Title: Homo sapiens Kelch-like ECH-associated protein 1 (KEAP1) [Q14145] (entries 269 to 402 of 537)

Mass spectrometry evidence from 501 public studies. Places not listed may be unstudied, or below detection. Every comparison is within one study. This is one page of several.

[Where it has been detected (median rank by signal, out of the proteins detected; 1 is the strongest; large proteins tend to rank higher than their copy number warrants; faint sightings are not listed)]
- gingival fibroblasts (Homo sapiens with Human alphaherpesvirus 1) [rank 3500 of 5200 (1 study)]
- adrenal gland [rank 4100 of 6900 (2 studies, 4000 to 4200)]
- lung [rank 4900 of 9800 (2 studies, 4800 to 5000)]
- kidney tubular epithelial cells [rank 4800 of 9200 (1 study)]
- HEK293 Flp-In cells [rank 4600 of 8400 (1 study)]
- colon organoids [rank 4300 of 7500 (1 study)]
- germinal vesicle oocytes [rank 3900 of 6000 (1 study)]
- Panc 10.05 cells [rank 3700 of 5500 (1 study)]
- SaOS-2 cells [rank 4200 of 7000 (1 study)]
- lentoid bodies [rank 4700 of 8700 (1 study)]
- MAST109 cells [rank 4800 of 8700 (1 study)]
- ovarian clear cell carcinoma cells [rank 4000 of 6100 (1 study)]
- neural stem cells [rank 4700 of 8400 (2 studies, 4400 to 4900)]
- Huh7 cells (Homo sapiens with MERS coronavirus) [rank 4200 of 6900 (1 study)]
- luminal progenitor cells [rank 3900 of 5800 (1 study)]
- U-87 MG cells [rank 4600 of 7900 (2 studies, 4000 to 5200)]
- SH-SY5Y cells [rank 4600 of 8000 (10 studies, middle half 4100 to 5500)]
- jejunal mucosa [rank 4100 of 6400 (1 study)]
- THP-1 macrophages [rank 4400 of 7100 (1 study)]
- melanoma cells [rank 4500 of 7400 (1 study)]
- iPSC-derived neurons [rank 4700 of 8200 (2 studies, 4300 to 5200)]
- NCI-H1568 cells [rank 4400 of 7200 (1 study)]
- CD34+ hematopoietic stem/progenitor cells [rank 4400 of 7000 (1 study)]
- mobilized peripheral blood CD34+ cells [rank 4800 of 8300 (1 study)]
- gastric cancer cell lines [rank 4600 of 7500 (1 study)]
- colon cancer cells [rank 4100 of 6100 (1 study)]
- induced neurons [rank 4600 of 7600 (3 studies, 4000 to 5000)]
- patient-derived tumoroids [rank 4300 of 6600 (1 study)]
- HaCaT cells (Homo sapiens with Human alphaherpesvirus 1) [rank 4000 of 5800 (1 study)]
- SNU-423 cells [rank 4300 of 6600 (1 study)]
- iPSC-derived macrophages [rank 5100 of 9100 (1 study)]
- iPSC-derived endothelial cells [rank 4400 of 6700 (1 study)]
- iPSC-derived microglia [rank 4400 of 6700 (2 studies, 4200 to 4600)]
- VCaP cells [rank 4600 of 7100 (1 study)]
- iPSC-derived retinal pigment epithelium [rank 4700 of 7600 (1 study)]
- OV81.2 cells [rank 4600 of 7200 (1 study)]
- OV231 cells [rank 4600 of 7200 (1 study)]
- SK-MEL-2 cells [rank 4900 of 8000 (1 study)]
- ovarian tumor [rank 4900 of 8100 (2 studies, 4800 to 5100)]
- Mast97 cells [rank 5100 of 8700 (1 study)]
- retinal pigment epithelium [rank 4600 of 7100 (1 study)]
- skin tumor [rank 4400 of 6500 (1 study)]
- THP-1 macrophages (Homo sapiens with Vaccinia virus) [rank 4700 of 7200 (1 study)]
- H441 cells [rank 4900 of 7700 (2 studies, 4800 to 5100)]
- GAMG cells [rank 4500 of 6600 (1 study)]
- HT-1080 cells [rank 5200 of 8500 (2 studies, 4800 to 5500)]
- microglia [rank 4800 of 7200 (1 study)]
- 22Rv1 cells [rank 4600 of 6600 (2 studies, 4100 to 5100)]
- leukemic stem/progenitor cells [rank 5000 of 7800 (1 study)]
- exocrine pancreas [rank 4700 of 6700 (1 study)]
- iPSC-derived cardiomyocytes [rank 6000 of 11000 (1 study)]
- cholangiocytes [rank 5000 of 7500 (1 study)]
- embryoid bodies [rank 5000 of 7200 (1 study)]
- endothelial colony forming cells [rank 5600 of 8300 (1 study)]
- KCNR cells [rank 5800 of 8700 (1 study)]
- prostate cancer cells [rank 6200 of 9600 (1 study)]
- T-REx-293 cells [rank 6100 of 8900 (1 study)]

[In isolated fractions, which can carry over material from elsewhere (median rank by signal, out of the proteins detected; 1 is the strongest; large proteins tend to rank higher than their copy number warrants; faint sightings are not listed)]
- virions (Zaire ebolavirus with Homo sapiens) [rank 200 of 3300 (1 study)]
- PC-3 cells, extracellular vesicles [rank 480 of 3600 (1 study)]
- blood plasma, extracellular vesicles [rank 260 of 930 (1 study)]
- LNCaP cells, extracellular vesicles [rank 650 of 3800 (1 study)]
- K562 cells, lysosomal insoluble fraction [rank 680 of 3600 (1 study)]
- HEK293T cells, lysosomes [rank 720 of 2700 (1 study)]
- H1299 cells, nuclear inclusions [rank 830 of 3300 (1 study)]
- IMR-90 cells, insoluble fraction [rank 1700 of 7300 (1 study)]

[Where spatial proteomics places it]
- cytosol [U2OS cells, NCI-H727 cells, HEK293 cells, SGBS preadipocytes]
- cytosol, including cytoskeleton [HCC827 cells, NCI-H322 cells, U251 cells]

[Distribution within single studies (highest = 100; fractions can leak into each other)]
- BT-549 cells 100, HCC1937 cells 71, LCC2 cells 64, HCC70 cells 61, down to HCC1954 cells 40
- BT-549 cells 100, HCC2157 cells 98, MDA-MB-468 cells 79, MDA-MB-231 cells 59, down to SUM185PE cells 35
- embryonic stem cells 100, foreskin fibroblasts 67, embryoid bodies 57
- UT-7 cells 100, NB4 cells 44, SET-2 cells 29, KG-1a cells 22, down to MM1 cells 7
- KYSE-270 cells 100, TT cells 54, SU.86.86 cells 45, COR-L24 cells 45
- SNU-387 cells 100, PH5CH hepatocytes 92, HuH-1 cells 66, Hep3B cells 62, down to HuH-6 cells 13
- NCI-H1975 cells 100, Jurkat cells 20, K562 cells 20, A431 cells 16, down to SK-MEL-2 cells 6
- SW1990 cells 100, HPAC cells 59, PANC-1 cells 47, MIA PaCa-2 cells 43, down to Panc 10.05 cells 29
- K562 cells 100, HEK293 cells 20, MCF7 cells 9, U2OS cells 7, down to HepG2 cells 1
- SNU-387 cells 100, PH5CH cells 91, PH5CH-LTm cells 83, PH5CM-LTb1 cells 82, down to Huh-6 cells 13
- CaOV3 cells 100, A2780 cells 73, OVSAHO cells 65, KURAMOCHI cells 53, down to ES-2 cells 35
- MOLM-16 cells 100, K562 cells 7, NOMO-1 cells 6
- fractions of MDA-MB-231 cells: blebbisomes 100, motile vesicles 92, large extracellular vesicles 43, small extracellular vesicles 22

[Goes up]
- BT-549 triple-negative breast cancer cells vs non-tumorigenic MCF-10A cells, in human BT-549 breast cancer cells vs human MCF-10A breast epithelial cells: 3.7x (n=9)
- SARS-CoV-2 infection (24 h) vs mock, in human Calu-3 cells: 1.3x (n=3)
- neoplastic parenchyma vs histologically healthy acinar parenchyma, in microdissected parenchymal regions of pancreas from pancreatic ductal adenocarcinoma patients: 2.1x (n=9)
- TGFB1 (10 ng/mL, 48 h) vs untreated, in human HCCLM3 hepatocellular carcinoma cells: 2.8x (n=3)
- BRG1 knockout after 8 months vs early time point, in human HCT116 colorectal cancer cells: 1.3x (n=2)
- MG132 vs untreated, in wild type, in mitochondria isolated from human HEK293 cells: 1.8x (n=3)
- MG132 (from 2 h after infection) vs no MG132, in vaccinia virus infection at 12 h, in human HFFF-TERT fibroblasts: 1.8x (n=3)
- iPSC 201B7 vs parental dermal fibroblasts, in human induced pluripotent stem cells 201B7 vs human dermal fibroblasts HDF1388 in culture: 2.2x (n=3)
- passage 0 vs day 17 of differentiation, in human induced pluripotent stem cells differentiated into keratinocytes in culture: 1.5x (n=5)
- chronic BRAF-inhibitor resistant vs parental, both DMSO-treated, in human K029A melanoma cells: 1.8x (n=3)
- MYLIP knockdown vs non-targeting control, in lysosomes isolated by Lyso-IP from human K562 CRISPRi cells (total lysosomal extract): 1.4x (n=3)
- ATP6V1E1 knockdown vs non-targeting control, in lysosomes isolated by Lyso-IP from human K562 CRISPRi cells (total lysosomal extract): 5.2x (n=3)
- hepatocellular carcinoma tumor vs adjacent non-tumorous liver, in immune cell-depleted cell pellets (tumor, hepatocyte and stromal cells) from liver tissue of patients with hepatocellular carcinoma: 3.8x (n=29)
- squamous cell carcinoma vs adenocarcinoma, in early-stage non-small cell lung cancer tumours: 1.4x (n=32)
- tamoxifen-resistant (TAMR) cells with 4-hydroxytamoxifen vs parental cells in normal medium, in human MCF7 breast cancer cells: 2.4x (n=3)
- long-term estrogen deprivation vs parental regular medium, in human MCF7 breast cancer cells: 1.5x (n=3)
- PLXNB2 siRNA knockdown vs control siRNA, both as clusters, in human MDA-MB-231 breast cancer cells: 2x (n=3)
- CX-5461 (18 h) vs untreated, in human MDA-MB-231 breast cancer cells: 1.6x (n=5)
- MDA-MB-231 triple-negative breast cancer cells vs non-tumorigenic MCF-10A cells, in human MDA-MB-231 breast cancer cells vs human MCF-10A breast epithelial cells: 2.2x (n=9)
- M1 polarization (LPS + IFN-gamma) vs M2 polarization (IL-4 + IL-13), in in vitro polarized macrophages derived from blood monocytes of healthy donors: 2.1x (n=3)
- 3 nM carfilzomib (16 h) vs DMSO, in human OPM2 multiple myeloma cells: 1.3x (n=3)
- ATG9A knockout vs sgGAL4 control, in human OVCAR-8 ovarian cancer cells: 2x (n=3)
- STAU1 knockdown vs control, in human RD embryonal rhabdomyosarcoma cells: 2.2x (n=3)
- 500 nM decitabine vs untreated, in human SKOV3-IP1 ovarian cancer cells: 1.6x (n=3)
- chloroquine vs untreated, in small extracellular vesicles from human triple-negative breast cancer cells: 1.4x (n=3)
- laminar shear stress vs static, in human umbilical vein endothelial cells (HUVEC) cultured under flow or static conditions: 1.9x (n=4)
- TBXT-inhibiting DARPin D4 vs control DARPin E3_5, both with non-targeting sgRNA, in human UM-Chor1 chordoma cells expressing Cas9: 1.8x (n=3)
- etoposide-resistant WERI-ETOR vs parental WERI-RB1, in human WERI-RB1 retinoblastoma cells: 1.6x (n=5)

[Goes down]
- 22Rv1 prostate cancer cells vs benign RWPE-1 cells, both in MEM, in human 22Rv1 prostate cancer cells vs human RWPE-1 benign prostate epithelial cells: 2.3x (n=3)
- CR-1-31-B (10 nM, 36 h) vs DMSO, in human A375 melanoma cells: 1.5x (n=4)
- term vs second trimester gestation, in extracellular vesicles isolated from human amniotic fluid: 2x (n=6)
- osteogenic induction for 14 days vs growth medium (day 0), control shRNA cells, in human ASC/TERT1 adipose-derived mesenchymal stem cells carrying a control shRNA vector: 1.8x (n=3)
- 24 h after induction vs uninduced, both DMSO vehicle, in chromatin fraction of human BLaER1 cells: 1.8x (n=3)
- RS-35d (20 µM, 24 h) vs DMSO vehicle, in human BxPC-3 pancreatic ductal adenocarcinoma cells: 1.7x (n=3)
- cortical organoids (IDMA medium) vs undifferentiated iPSCs, in 10-week cortical organoids differentiated from human induced pluripotent stem cells vs human induced pluripotent stem cells (UCLiOO017-A-1 line): 6.2x (n=3)
- covalent PIN1 inhibitor CL41 vs DMSO, in cultured human cells: 1.6x (n=2)
- covalent PIN1 inhibitor CL71 vs DMSO, in cultured human cells: 1.5x (n=2)
- doxycycline-induced anti-PRSS35 shRNA vs anti-PRSS35 shRNA without doxycycline (DMSO), in extracellular matrix purified from cultured human dermal fibroblasts with inducible shRNA, treated with sorbitol: 2x (n=3)
- embryoid bodies vs iPSCs, in embryoid bodies differentiated from human hi12 iPSCs vs human hi12 induced pluripotent stem cells: 1.9x (n=3)
- embryoid body differentiation vs undifferentiated stem cells, in embryoid bodies differentiated from human H9 embryonic stem cells vs human H9 embryonic stem cells: 1.5x (n=3)
- embryoid body differentiation vs undifferentiated stem cells, in embryoid bodies differentiated from human HS980 embryonic stem cells vs human HS980 embryonic stem cells: 1.7x (n=3)
- doxycycline-induced EWSR1-FLI1 knockdown vs untreated, in human EW-1 Ewing sarcoma cells with doxycycline-inducible EWSR1-FLI1 shRNA: 1.6x (n=3)
- 5 µM FRB44 vs untreated, in patient-derived GNS166 glioma stem cells cultured as adherent neural stem cell cultures: 2.4x (n=4)
- 5 µM FRB56 vs untreated, in patient-derived GNS166 glioma stem cells cultured as adherent neural stem cell cultures: 2.7x (n=4)
- NUP58 hypomorphic mutant clones vs empty vector control, both early passage, in human HAP1 cells: 1.4x (n=3)
- gefitinib-resistant HCC827/GR vs parental HCC827, in human HCC827 lung adenocarcinoma cells: 2.1x (n=3)
- 20 µM berberine vs DMSO control, in human HCT116 colon cancer cells: quantified only in control (n=3, technical repeats)
- doxycycline-induced SPG7 E409Q vs uninduced (DMSO), in human HEK cells with inducible His-tagged SPG7: 1.6x (n=5)
- chronic heat stress 39 °C for 1 day vs 37 °C, Hsp90α knockout, in human HEK293T cells: 1.5x (n=3)
- chronic heat stress 39 °C for 4 days vs 37 °C, Hsp90α knockout, in human HEK293T cells: 1.7x (n=3)
- chronic heat stress 39 °C for 4 days vs 37 °C, Hsp90β knockout, in human HEK293T cells: 1.5x (n=3)
- LYSET knockout vs wild type, in lysosomes purified from human HEK293T cells: 1.6x (n=3)
- sodium butyrate (0.5 mM, 5 days) vs undifferentiated, in human HL-60 clone 15 cells: 2.5x (n=4)
- sodium butyrate plus IL-5 (5 days) vs undifferentiated, in human HL-60 clone 15 cells: 2.8x (n=4)